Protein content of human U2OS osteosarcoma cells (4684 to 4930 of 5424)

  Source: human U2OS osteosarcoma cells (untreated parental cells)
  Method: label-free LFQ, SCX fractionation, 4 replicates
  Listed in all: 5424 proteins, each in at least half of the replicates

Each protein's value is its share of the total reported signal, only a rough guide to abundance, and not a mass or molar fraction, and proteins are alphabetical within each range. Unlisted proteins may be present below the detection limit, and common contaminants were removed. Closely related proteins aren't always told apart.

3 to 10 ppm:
  ABCB1
  ABCC5
  ABHD5
  ADNP2
  AEBP2
  AMFR
  ANAPC4
  ANK3
  ANKRD1
  ANKRD28
  ANKRD40
  ANKZF1
  ANO6
  APBB1
  APBB2
  APC
  APOBEC3C
  ARHGDIB
  ARMCX1
  ATAD5
  ATG13
  ATP6V0A2
  ATRN
  B4GALT1
  BCAS3
  BCL7B
  BDH1
  BDH2
  BRD7
  C3orf38
  C5orf22
  CAPN7
  CCDC85C
  CCND2
  CCNY
  CDA
  CDC37L1
  CENATAC
  CENPX
  CEP76
  CEP78
  CERS6
  CERT1
  CHCHD6
  CHST14
  CLCN7
  CLIC3
  CNNM4
  COQ7
  CRELD1
  CRTC2
  CTU2
  CYTH1
  DDHD1
  DDX28
  DENND10/DENND10P1
  DMWD
  DNA2
  DSN1
  DUS1L
  ECM1
  EEF1AKMT2
  EEF2K
  EIF4E2
  EIF4G3
  EIPR1
  EMSY
  ENOSF1
  EPS8
  EXD2
  FAIM
  FAM118B
  FAM20B
  FAM83G
  FGF2
  FHIP2A
  FOXP4
  FXYD6
  GALNT14
  GOLGA1
  GOLGA7
  GORASP1
  GPATCH1
  GPR89A/GPR89B
  GRK2/GRK3
  GUF1
  HACD2
  HAUS4
  HAUS7
  HEMK2
  HOMER3
  HUS1
  INO80
  INTS11
  ITPKA
  JTB
  KIF18B
  KIF20B
  KIF5A
  KIF7
  KLC3
  KRAS
  KTI12
  LIMD1
  LYRM4
  MAP1LC3B/MAP1LC3B2/MAP1LC3A
  MAP7D3
  MBD4
  ME1
  MED18
  METTL5
  MICOS13
  MIF4GD
  MLST8
  MPP1
  MTMR12
  MTMR3
  MTO1
  MYCBP2
  MYO5B
  N4BP1
  NAB1
  NCBP2
  NDUFAF1
  NDUFS6
  NFRKB
  NFYB
  NIPSNAP3A
  NSL1
  NSRP1
  NSUN4
  ODF2
  OSBPL3
  OSTC
  OTUD5
  PAM
  PARD6B
  PARS2
  PCBP4
  PCDH11Y/PCDH11X
  PCYT1A
  PEX16
  PHACTR2
  PHF23
  PIK3R1
  PJA2
  POLR2M
  POLR3H
  PRKAB1
  PRKAB2
  PRKD2
  PRMT7
  PRUNE1
  PTTG2/PTTG1/PTTG3P
  RAB3IL1
  RASA1
  RASSF2
  RB1CC1
  RBMX2
  RBPJ
  REL
  RFX5
  RNF25
  RP2
  RPP14
  RSBN1
  RYBP
  SAMD4A
  SAP130
  SELENOH
  SELENOT
  SERPINB8
  SETD1A
  SGF29
  SHQ1
  SIK3
  SIKE1
  SIL1
  SLC25A29
  SLC41A3
  SMARCAL1
  SMG5
  SMG7
  SNRNP27
  SORT1
  SOS1
  SPNS1
  STRN3
  STXBP4
  SV2A
  SYNJ1
  TAMM41
  TBC1D17
  TBC1D4
  TERF1
  TIMP1
  TIPIN
  TMEM237
  TMEM38B
  TMEM41A
  TMOD1
  TMT1B
  TNRC6B
  TOP3A
  TRIM22
  TRIM27
  TRIM4
  TRIM65
  TRNAU1AP
  TTI2
  TUSC2
  TYW3
  ULBP2
  UNC13B
  USP1
  USP16
  VAMP8
  WASHC2C
  WBP4
  WDR41
  WDR47
  WDR81
  WIPF2
  YIF1A
  ZBTB7A
  ZFAND2B
  ZHX2
  ZNF532
  ZNF687

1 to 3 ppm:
  ATL1
  BAP1
  BBS1
  CNRIP1
  FBXO44
  FBXO45
  FDX1
  GDAP2
  LENG8
  LOXHD1
  LZTR1
  MED24
  MTMR9
  ORC1
  OSBPL2
  RAB9A
  SCD5
  TRMU